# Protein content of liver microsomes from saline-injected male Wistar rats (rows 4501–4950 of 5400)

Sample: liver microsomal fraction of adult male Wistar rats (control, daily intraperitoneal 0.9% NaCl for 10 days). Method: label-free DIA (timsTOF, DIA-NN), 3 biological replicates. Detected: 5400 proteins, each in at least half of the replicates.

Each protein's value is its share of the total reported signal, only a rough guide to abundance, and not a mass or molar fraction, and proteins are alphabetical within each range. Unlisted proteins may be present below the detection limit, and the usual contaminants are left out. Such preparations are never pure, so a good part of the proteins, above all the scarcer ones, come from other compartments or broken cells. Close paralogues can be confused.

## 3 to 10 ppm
- Ig-like domain-containing protein (A0ABK0LI92)
- Ig-like domain-containing protein (A0ABK0LJ33)
- Ig-like domain-containing protein (A0ABK0LL16)
- Ig-like domain-containing protein (A0ABK0LLR9)
- Ig-like domain-containing protein (A0ABK0LYW6)
- Ig-like domain-containing protein (A0ABK0M0F4)
- Hook microtubule-tethering protein 1 (AABR07049299.1)
- ATP binding cassette subfamily A member 9 (Abca9)
- Phosphatidylcholine translocator ABCB4 (Abcb4)
- ATP-binding cassette sub-family C member 10 (Abcc10)
- ATP-binding cassette sub-family F member 3 (Abcf3)
- ATP-binding cassette sub-family G member 5 (Abcg5)
- K Homology domain-containing protein (AC128212.1)
- Acyl-CoA thioesterase 13 (Acot13)
- Acyl-coenzyme A synthetase ACSM3, mitochondrial (Acsm3)
- Actin related protein 10 (Actr10)
- Double-stranded RNA-specific editase 1 (Adarb1)
- Adck2 protein (Adck2)
- Adenylate cyclase type 9 (Adcy9)
- Gamma-adducin (Add3)
- Activity-dependent neuroprotector homeobox protein (Adnp)
- Alpha-1B adrenergic receptor (Adra1b)
- Protein argonaute-3 (Ago3)
- 1-acylglycerol-3-phosphate O-acyltransferase 5 (Agpat5)
- AH receptor-interacting protein (Aip)
- 3(17)alpha-hydroxysteroid dehydrogenase (Akr1c2)
- Aldo-keto reductase family 1 member C3-like 1 (Akr1c3l1)
- Mannosyltransferase (Alg12)
- AMP deaminase 2 (Ampd2)
- Angiogenin, ribonuclease A family, member 2 (Ang2)
- Angel homolog 2 (Angel2)
- K Homology domain-containing protein (Ankhd1)
- RBR-type E3 ubiquitin transferase (Ankib1)
- Ankyrin repeat domain 13a (Ankrd13a)
- Adenine nucleotide translocase lysine methyltransferase (Antkmt)
- AP-5 complex subunit mu-1 (Ap5m1)
- Amyloid beta precursor like protein 2 (Aplp2)
- C->U-editing enzyme APOBEC-1 (Apobec1)
- DCC-interacting protein 13-beta (Appl2)
- Arf-GAP with Rho-GAP domain, ANK repeat and PH domain-containing protein 1 (Arap1)
- ARB2 cotranscriptional regulator A (Arb2a)
- Rho GTPase-activating protein 12 (Arhgap12)
- ADP-ribosylation factor-like protein 3 (Arl3)
- ADP-ribosylation factor-like protein 5A (Arl5a)
- ADP-ribosylation factor-like protein 6-interacting protein 4 (Arl6ip4)
- Damage-control phosphatase ARMT1 (Armt1)
- Steryl-sulfatase (Arsl)
- Activating signal cointegrator 1 complex subunit 1 (Ascc1)
- Autophagy related 2A (Atg2a)
- Ubiquitin-like modifier-activating enzyme ATG7 (Atg7)
- Atlastin-1 (Atl1)
- Atrophin 1 (Atn1)
- Phospholipid-transporting ATPase (Atp11a)
- Calcium-transporting ATPase (Atp2a3)
- Beta-1,3-galactosyltransferase 4 (B3galt4)
- Beta-1,3-glucosyltransferase (B3glct)
- Beta-1,4 N-acetylgalactosaminyltransferase 1 (B4galnt1)
- BAR/IMD domain-containing adapter protein 2-like 1 (Baiap2l1)
- Brain acid soluble protein 1 (Basp1)
- BCAS3 microtubule associated cell migration factor (Bcas3)
- Beclin-1 (Becn1)
- Phosphoglycerate mutase (Bpgm)
- 3'(2'),5'-bisphosphate nucleotidase 1 (Bpnt1)
- Bromodomain containing 7 (Brd7)
- eIF5-mimic protein 2 (Bzw1)
- Nitric oxide synthase 1 adaptor protein (C13h1orf226)
- Complement component C7 (C7)
- Calcium voltage-gated channel auxiliary subunit alpha2delta 1 (Cacna2d1)
- Cell adhesion molecule 1 (Cadm1)
- Coiled-coil domain-containing protein 90B, mitochondrial (Ccdc90b)
- Coiled-coil domain containing 97 (Ccdc97)
- Cell division cycle 14B (Cdc14b)
- Cadherin-13 (Cdh13)
- CCAAT/enhancer-binding protein beta (Cebpb)
- Anamorsin (Ciapin1)
- Cytoskeleton associated protein 5 (Ckap5)
- Cytoplasmic linker associated protein 2 (Clasp2)
- Chloride channel protein 2 (Clcn2)
- H(+)/Cl(-) exchange transporter 7 (Clcn7)
- Claudin-3 (Cldn3)
- Protein CLN8 (Cln8)
- Conserved oligomeric Golgi complex subunit 7 (Cog7)
- Coilin (Coil)
- Collagen alpha-1(III) chain (Col3a1)
- Collectin subfamily member 10 (Colec10)
- Cleavage and polyadenylation specificity factor subunit 4 (Cpsf4)
- Cysteine-rich protein 1 (Crip1)
- Lambda-crystallin homolog (Cryl1)
- Crystallin zeta like 1 (Cryzl1)
- Casein kinase I isoform gamma-3 (Csnk1g3)
- CST complex subunit CTC1 (Ctc1)
- Beta-catenin-like protein 1 (Ctnnbl1)
- Cytochrome P450 1A1 (Cyp1a1)
- Cytochrome P450 2C7 (Cyp2c7)
- CYFIP related Rac1 interactor B (Cyrib)
- Disabled homolog 2 (Dab2)
- Drebrin (Dbn1)
- DDB1 and CUL4 associated factor 1 (Dcaf1)
- Dynactin 3-like 1 (Dctn3)
- DDHD domain containing 1 (Ddhd1)
- DDHD domain containing 2 (Ddhd2)
- DENN domain containing 1A (Dennd1a)
- DENN domain containing 5B (Dennd5b)
- DEP domain-containing protein 7 (Depdc7)
- Diacylglycerol kinase (Dgkz)
- RNA helicase (Dhx16)
- Diaphanous-related formin 2 (Diaph2)
- Disco-interacting protein 2 homolog B (Dip2b)
- DnaJ homolog subfamily B member 9 (Dnajb9)
- DnaJ heat shock protein family (Hsp40) member C28 (Dnajc28)
- DNA (cytosine-5)-methyltransferase 1 (Dnmt1)
- Dedicator of cytokinesis 5 (Dock5)
- dipeptidyl-peptidase IV (Dpp9)
- Protein dpy-30 homolog (Dpy30)
- Developmentally-regulated GTP-binding protein 2 (Drg2)
- Dystonin (Dst)
- D-aminoacyl-tRNA deacylase (Dtd2)
- Dual oxidase 1 (Duox1)
- Dual oxidase maturation factor 1 (Duoxa1)
- Dynein light chain 1, cytoplasmic (Dynll1)
- EGF containing fibulin extracellular matrix protein 2 (Efemp2)
- Ephrin-B1 (Efnb1)
- Translation initiation factor eIF2B subunit alpha (Eif2b1)
- Zinc phosphodiesterase ELAC protein 2 (Elac2)
- Echinoderm microtubule-associated protein-like 2 (Eml2)
- Ig-like domain-containing protein (ENSRNOG00000064061)
- Ig-like domain-containing protein (ENSRNOG00000066590)
- Ig-like domain-containing protein (ENSRNOG00000067766)
- Ectonucleoside triphosphate diphosphohydrolase 4 (Entpd4)
- Erythrocyte membrane protein band 4.1-like 1 (Epb41l1)
- Epsin 2 (Epn2)
- Receptor tyrosine-protein kinase erbB-3 (Erbb3)
- DNA 5'-3' helicase (Ercc2)
- Glutamate-rich 5 (Erich5)
- Exonuclease 3'-5' domain containing 2 (Exd2)
- Exosome complex component RRP4 (Exosc2)
- Exosome complex component RRP41 (Exosc4)
- Exosome complex component RRP46 (Exosc5)
- Fatty acid-binding protein, intestinal (Fabp2)
- Fatty acid-binding protein, heart (Fabp3)
- Family with sequence similarity 114, member A1 (Fam114a1)
- Protein FAM210A (Fam210a)
- Family with sequence similarity 219, member B (Fam219b)
- Protein FAM234B (Fam234b)
- Tumor necrosis factor receptor superfamily member 6 (Fas)
- F-box only protein 7 (Fbxo7)
- F-box and WD repeat domain containing 11 (Fbxw11)
- Fcf1 rRNA-processing protein (Fcf1)
- Four and a half LIM domains protein 1 (Fhl1)
- FLII, actin remodeling protein (Flii)
- Alpha-(1,6)-fucosyltransferase (Fut8)
- GTPase-activating protein and VPS9 domain-containing protein 1 (Gapvd1)
- Growth arrest-specific protein 6 (Gas6)
- ARF GTPase-activating protein GIT2 (Git2)
- Guanine nucleotide-binding protein subunit beta-4 (Gnb4)
- Guanine nucleotide-binding protein-like 1 (Gnl1)
- Glycerol-3-phosphate acyltransferase 3 (Gpat3)
- G patch domain containing 1 (Gpatch1)
- G protein-coupled receptor 39 (Gpr39)
- Glutathione S-transferase A6 (Gsta6)
- Glutathione S-transferase (Gstm6)
- General transcription factor IIIC subunit 3 (Gtf3c3)
- General transcription factor 3C polypeptide 5 (Gtf3c5)
- Guanylate cyclase soluble subunit beta-1 (Gucy1b1)
- Granzyme A (Gzma)
- Transport and golgi organization 6 homolog (Has3)
- Hemoglobin subunit gamma 1 (Hbe2)
- Host cell factor 1 (Hcfc1)
- Tyrosine-protein kinase HCK (Hck)
- Hematopoietic cell specific Lyn substrate 1 (Hcls1)
- Proliferation-associated SNF2-like protein (Hells)
- HIG1 domain family member 1A, mitochondrial (Higd1a)
- Hematopoietic prostaglandin D synthase (Hpgds)
- Histidine rich calcium binding protein (Hrc)
- Heat shock factor-binding protein 1 (Hsbp1)
- (3R)-3-hydroxyacyl-CoA dehydrogenase (Hsd17b8)
- Interferon-induced helicase C domain-containing protein 1 (Ifih1)
- Interferon alpha/beta receptor 2 (Ifnar2)
- Ig-like domain-containing protein (Igkv2-112l1)
- Immunoglobulin kappa chain variable 5-45 like 1 (Igkv5-45l1)
- Mitochondrial inner membrane protease subunit (Immp2l)
- Inositol monophosphatase 1 (Impa1)
- Inverted formin 2 (Inf2)
- Indolethylamine N-methyltransferase (Inmt)
- Inositol polyphosphate-5-phosphatase A (Inpp5a)
- Integrator complex subunit 10 (Ints10)
- Integrator complex subunit 14 (Ints14)
- Integrator complex subunit 4 (Ints4)
- Integrator complex subunit 7 (Ints7)
- Integrator complex subunit 8 (Ints8)
- Importin 8 (Ipo8)
- Integrin alpha-4 (Itga4)
- Kalirin (Kalrn)
- Histone acetyltransferase KAT7 (Kat7)
- Kelch domain-containing protein 10 (Klhdc10)
- Kelch-like family member 9 (Klhl9)
- Importin subunit alpha (Kpna2)
- Protein KRI1 homolog (Kri1)
- Laminin subunit gamma-1 (Lamc1)
- Ragulator complex protein LAMTOR5 (Lamtor5)
- Glutathione S-transferase LANCL1 (Lancl1)
- LARGE xylosyl- and glucuronyltransferase 1 (Large1)
- Leucine carboxyl methyltransferase 1 (Lcmt1)
- Galectin-2 (Lgals2)
- Galectin (Lgalsl)
- DNA ligase (Lig3)
- LIM and senescent cell antigen-like-containing domain protein (Lims1)
- LIM domain 7 (Lmo7)
- PET117 homolog (LOC134486458)
- Lysophosphatidylcholine acyltransferase 2 (Lpcat2)
- phosphatidate phosphatase (Lpin1)
- LDL receptor related protein 10 (Lrp10)
- Low-density lipoprotein receptor-related protein (Lrp5)
- Leucine rich repeat containing 47 (Lrrc47)
- U6 snRNA-associated Sm-like protein LSm6 (Lsm6)
- Lymphocyte-specific protein 1 (Lsp1)
- Lymphotoxin beta receptor (Ltbr)
- Microtubule-associated protein 1S (Map1s)
- Dual specificity mitogen-activated protein kinase kinase 1 (Map2k1)
- Mitogen-activated protein kinase 3 (Mapk3)
- Microtubule-associated protein RP/EB family member 2 (Mapre2)
- Macrophage receptor with collagenous structure (Marco)
- Mast cell protease 1 (Mcpt1)
- Male-enhanced antigen 1 (Mea1)
- eEF1A lysine and N-terminal methyltransferase (Mettl13)
- Major facilitator superfamily domain containing 4B2 like 1 (Mfsd4b1)
- Mid1-interacting protein 1 (Mid1ip1)
- MMS19 nucleotide excision repair protein (Mms19)
- MOB kinase activator 1A (Mob1a)
- Molybdenum cofactor biosynthesis protein 1 (Mocs1)
- Hepatocyte growth factor receptor (Mst1r)
- Metastasis-associated protein MTA1 (Mta1)
- 5-formyltetrahydrofolate cyclo-ligase (Mthfs)
- Myotubularin related protein 10 (Mtmr10)
- MTSS I-BAR domain containing 1 (Mtss1)
- Unconventional myosin-XIX (Myo19)
- N-alpha-acetyltransferase 60 (Naa60)
- N-acylethanolamine-hydrolyzing acid amidase (Naaa)
- NBR1, autophagy cargo receptor (Nbr1)
- Neurocalcin-delta (Ncald)
- NCBP2 antisense 2 (head to head) (Ncbp2as2)
- Neurochondrin (Ncdn)
- Protein NDRG1 (Ndrg1)
- [heparan sulfate]-glucosamine N-sulfotransferase (Ndst2)
- Adaptin ear-binding coat-associated protein 2 (Necap2)
- Sialidase-1 (Neu1)
- Nuclear factor 1 (Nfic)
- Nuclear factor 1 (Nfix)
- NFU1 iron-sulfur cluster scaffold homolog, mitochondrial (Nfu1)
- Ephexin-1 (Ngef)
- NHS like 3 (Nhsl3)
- Protein Niban 2 (Niban2)
- Nidogen-2 (Nid2)
- Nischarin (Nisch)
- Nucleolar complex protein 3 homolog (Noc3l)
- NOP14 nucleolar protein (Nop14)
- N-acetylneuraminate lyase (Npl)
- Nucleoplasmin-3 (Npm3)
- 28S rRNA (cytosine-C(5))-methyltransferase (Nsun5)
- Endonuclease III-like protein 1 (Nthl1)
- Diphosphoinositol polyphosphate phosphohydrolase 2 (Nudt4)
- Nuclear FMR1 interacting protein 2 (Nufip2)
- Nuclear pore complex protein (Nup107)
- Nucleoporin 37 (Nup37)
- Oncoprotein-induced transcript 3 protein (Oit3)
- Oxysterol-binding protein-related protein 1 (Osbpl1a)
- Oxysterol-binding protein (Osbpl9)
- ubiquitinyl hydrolase 1 (Otub2)
- ubiquitinyl hydrolase 1 (Otulin)
- Serine/threonine-protein kinase OSR1 (Oxsr1)
- Polyadenylate-binding protein-interacting protein 2 (Paip2)
- Paladin (Pald1)
- Phosphoenolpyruvate carboxykinase (Pck2)
- Pericentriolar material 1 (Pcm1)
- Programmed cell death protein 10 (Pdcd10)
- Phosphodiesterase 4D interacting protein (Pde4dip)
- [Pyruvate dehydrogenase (acetyl-transferring)] kinase isozyme 1, mitochondrial (Pdk1)
- [Pyruvate dehydrogenase (acetyl-transferring)] kinase isozyme 2, mitochondrial (Pdk2)
- Sister chromatid cohesion protein PDS5 homolog B (Pds5b)
- Peroxisome biogenesis factor 10 (Pex10)
- Peroxisomal biogenesis factor 11 gamma (Pex11g)
- Peroxisome assembly protein 12 (Pex12)
- Prefoldin subunit 2 (Pfdn2)
- Glycerol-3-phosphate phosphatase (Pgp)
- Pyroglutamyl-peptidase 1 (Pgpep1)
- 1-phosphatidylinositol 3-phosphate 5-kinase (Pikfyve)
- Peptidyl-prolyl cis-trans isomerase (Pin1)
- Phosphatidylinositol 5-phosphate 4-kinase type-2 beta (Pip4k2b)
- Presequence protease, mitochondrial (Pitrm1)
- Phospholipase A2, membrane associated (Pla2g2a)
- Cytosolic phospholipase A2 (Pla2g4a)
- 1-phosphatidylinositol 4,5-bisphosphate phosphodiesterase beta-3 (Plcb3)
- Plexin-D1 (Plxnd1)
- Polynucleotide kinase 3'-phosphatase (Pnkp)
- polyribonucleotide nucleotidyltransferase (Pnpt1)
- Protein O-glucosyltransferase 2 (Poglut2)
- DNA-directed RNA polymerase I subunit RPA1 (Polr1a)
- DNA-directed RNA polymerase subunit beta (Polr1b)
- DNA-directed RNA polymerase II subunit RPB7 (Polr2g)
- DNA-directed RNA polymerase subunit (Polr3a)
- DNA-directed RNA polymerase subunit beta (Polr3b)
- Protein O-linked-mannose beta-1,4-N-acetylglucosaminyltransferase 2 (Pomgnt2)
- Ribonuclease P protein subunit p29 (Pop4)
- Ribonuclease P/MRP protein subunit POP5 (Pop5)
- Serine/threonine-protein phosphatase 2A 56 kDa regulatory subunit (Ppp2r5a)
- Calcineurin subunit B type 1 (Ppp3r1)
- Lysosomal Pro-X carboxypeptidase (Prcp)
- Proteoglycan 3, pro eosinophil major basic protein 2 (Prg3)
- Protein kinase AMP-activated non-catalytic subunit gamma 2 (Prkag2)
- Protein kinase C beta type (Prkcb)
- Serine/threonine-protein kinase D2 (Prkd2)
- Serine/threonine-protein kinase PRP4 homolog (Prp4k)
- Pre-mRNA-splicing factor 38B (Prpf38b)
- Serine protease 29 (Prss29)
- Phosphoserine aminotransferase (Psat1)
- 26S proteasome non-ATPase regulatory subunit 10 (Psmd10)
- N-acetyltaurine hydrolase (Pter)
- Tyrosine-protein phosphatase non-receptor type (Ptpn3)
- Tyrosine-protein phosphatase non-receptor type 9 (Ptpn9)
- Peroxidasin (Pxdn)
- Peroxisomal membrane protein 4 (Pxmp4)
- R3H domain containing 2 (R3hdm2)
- Ras-related protein Rab-20 (Rab20)
- Ras-related protein Rab-23 (Rab23)
- GTP-binding protein Rab-3D (Rab3d)
- Rab GTPase-binding effector protein 1 (Rabep1)
- Rab GTPase-activating protein 1 (Rabgap1)
- Probable arginine--tRNA ligase, mitochondrial (Rars2)
- Ribosome binding factor A (Rbfa)
- RNA-binding protein 34 (Rbm34)
- RNA-binding protein 7 (Rbm7)
- Regulator of chromosome condensation 1 (Rcc1)
- RCSD domain containing 1 (Rcsd1)
- Replication factor C subunit 5 (Rfc5)
- Protein RFT1 homolog (Rft1)
- Protein RIC1 homolog (Ric1)
- RPTOR independent companion of MTOR, complex 2 (Rictor)
- Rho family-interacting cell polarization regulator 1 (Ripor1)
- Ribonuclease T2 (Rnaset2)
- RING finger protein 11 (Rnf11)
- Ring finger protein 113A2 (Rnf113a2)
- RING-type E3 ubiquitin transferase (Rnf125)
- E3 ubiquitin-protein ligase RNF130 (Rnf130)
- E3 ubiquitin-protein ligase RNF139 (Rnf139)
- Protein rogdi homolog (Rogdi)
- Replication protein A 32 kDa subunit (Rpa2)
- Ribosomal protein S6 kinase (Rps6ka4)
- Ribosomal RNA processing 1 (Rrp1)
- Histocompatibility 2, class II antigen E alpha (RT1-Da)
- Hla-dmb protein (RT1-DMb)
- RWD domain-containing protein 4 (Rwdd4)
- Retinoic acid receptor RXR-alpha (Rxra)
- SUMO-activating enzyme subunit 1 (Sae1)
- Protein strawberry notch homolog 1 (Sbno1)
- SECIS binding protein 2-like (Secisbp2l)
- SH3 domain-binding protein 5 (Sh3bp5)
- Monocarboxylate transporter 2 (Slc16a7)
- Solute carrier family 17, member 2 (Slc17a2)
- Solute carrier family 22 member 23 (Slc22a23)
- Peroxisomal membrane protein PMP34 (Slc25a17)
- Solute carrier family 25, member 35 (Slc25a35)
- Solute carrier family 25, member 45 (Slc25a45)
- Sulfate transporter (Slc26a2)
- Proton-coupled zinc antiporter SLC30A9, mitochondrial (Slc30a9)
- Solute carrier family 35 member A2 (Slc35a2)
- Solute carrier family 35 member C1 (Slc35c1)
- Proton-coupled amino acid transporter 1 (Slc36a1)
- Small ArfGAP2 (Smap2)
- SWI/SNF related, matrix associated, actin dependent regulator of chromatin, subfamily c, member 1 (Smarcc1)
- Nonsense-mediated mRNA decay factor SMG9 (Smg9)
- Small integral membrane protein 1 (Vel blood group) (Smim1)
- SNARE-associated protein Snapin (Snapin)
- Beta-1-syntrophin (Sntb1)
- Beta-2-syntrophin (Sntb2)
- Sorting nexin-17 (Snx17)
- SP100 nuclear antigen (Sp100)
- Sperm antigen with calponin homology and coiled-coil domains 1 (Specc1)
- SPG11 vesicle trafficking associated, spatacsin (Spg11)
- SPRY domain containing 3 (Spryd3)
- non-specific serine/threonine protein kinase (Srpk2)
- protein-serine/threonine phosphatase (Ssh2)
- SS nuclear autoantigen 1 (Ssna1)
- ST6 N-acetylgalactosaminide alpha-2,6-sialyltransferase 4 (St6galnac4)
- Suppressor of tumorigenicity 7 protein (St7)
- E3 ubiquitin-protein ligase CHIP (Stub1)
- Small VCP/p97-interacting protein (Svip)
- Switching B-cell complex subunit SWAP70 (Swap70)
- Transcriptional adaptor 2B (Tada2b)
- Phosphatidate cytidylyltransferase, mitochondrial (Tamm41)
- TAR (HIV-1) RNA binding protein 1 (Tarbp1)
- Tyrosine aminotransferase (Tat)
- Deoxyribonuclease TATDN1 (Tatdn1)
- Tubulin-specific chaperone D (Tbcd)
- TATA box binding protein (Tbp)
- FAST kinase domain-containing protein 4 (Tbrg4)
- TEN1 subunit of CST complex (Ten1)
- Mitochondrial import inner membrane translocase subunit Tim17-A (Timm17a)
- TIP41-like protein (Tiprl)
- Tight junction protein 2 (Tjp2)
- Tight junction protein 3 (Tjp3)
- Transmembrane protein 101 (Tmem101)
- Transmembrane protein 104 (Tmem104)
- Transmembrane protein 131 (Tmem131)
- Transmembrane protein 135 (Tmem135)
- Transmembrane protein 143 (Tmem143)
- Endosomal/lysosomal proton channel TMEM175 (Tmem175)
- Transmembrane protein 268 (Tmem268)
- Transmembrane protein 59 (Tmem59)
- Transmembrane and ubiquitin-like domain-containing protein 2 (Tmub2)
- Tenascin (Tnc)
- Tumor necrosis factor receptor superfamily member 1A (Tnfrsf1a)
- Tensin 1 (Tns1)
- DNA topoisomerase 2 (Top2b)
- DNA topoisomerase (Top3b)
- Tumor protein D52 (Tpd52)
- TNF receptor-associated factor (Traf2)
- Trafficking protein particle complex subunit 13 (Trappc13)
- Trafficking protein particle complex subunit 6A (Trappc6a)
- E3 ubiquitin-protein ligase TRIM32 (Trim32)
- TSC22 domain family, member 2 (Tsc22d2)
- Tubulin gamma complex component 3 (Tubgcp3)
- Thioredoxin-like protein (Txnl4a)
- Thioredoxin reductase 2, mitochondrial (Txnrd2)
- Tyrosine-protein kinase (Tyk2)
- SUMO-conjugating enzyme UBC9 (Ube2i)
- (E3-independent) E2 ubiquitin-conjugating enzyme (Ube2o)
- UbiA prenyltransferase domain-containing protein 1 (Ubiad1)
- Ubiquitin-like protein 5 (Ubl5)
- Serine/threonine-protein kinase (Ulk1)
- Ubiquitin carboxyl-terminal hydrolase 10 (Usp10)
- Ubiquitin carboxyl-terminal hydrolase (Usp20)
- Ubiquitin carboxyl-terminal hydrolase 39 (Usp39)
- Ubiquitin carboxyl-terminal hydrolase (Usp45)
- U3 small nucleolar RNA-associated protein 4 homolog (Utp4)
- Vasoactive intestinal polypeptide receptor 1 (Vipr1)
- Vacuolar protein sorting-associated protein 11 homolog (Vps11)
- Vacuolar protein sorting 13 homolog D (Vps13d)
- Vacuolar protein-sorting-associated protein 25 (Vps25)
- VPS37C subunit of ESCRT-I (Vps37c)
- V-set and immunoglobulin domain containing 10 (Vsig10)
- Vesicle trafficking 1 (Vta1)
- WD repeat-containing protein 44 (Wdr44)
- Transcriptional coactivator YAP1 (Yap1)
- Transcription factor YY2 (Yy1)
- Zinc finger CCHC-type and RNA-binding motif-containing protein 1 (Zcrb1)
- Zinc finger protein 62 (Zfp62)
- Zinc finger, MYND-type containing 8 (Zmynd8)
- Zinc finger protein 574 (Znf574)
- Zinc finger, HIT-type containing 6 (Znhit6)
- RING-type E3 ubiquitin transferase (Znrf2)